# Meiotically up-regulated gene 99 protein, mitochondrial (mug99), Schizosaccharomyces pombe [Q9P6M7]

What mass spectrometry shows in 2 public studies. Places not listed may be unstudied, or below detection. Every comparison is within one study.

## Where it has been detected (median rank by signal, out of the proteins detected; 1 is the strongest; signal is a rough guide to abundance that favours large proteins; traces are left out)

- cultured cells | no. 2400 of 3600 (1 study)

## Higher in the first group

- Schizosaccharomyces pombe whole-cell lysates | phosphate-free medium for 8 h vs before starvation | 1.7×
- Schizosaccharomyces pombe whole-cell lysates | phosphate-free medium for 12 h vs before starvation | 1.7×
- Schizosaccharomyces pombe whole-cell lysates | phosphate-free medium for 24 h vs before starvation | 2.2×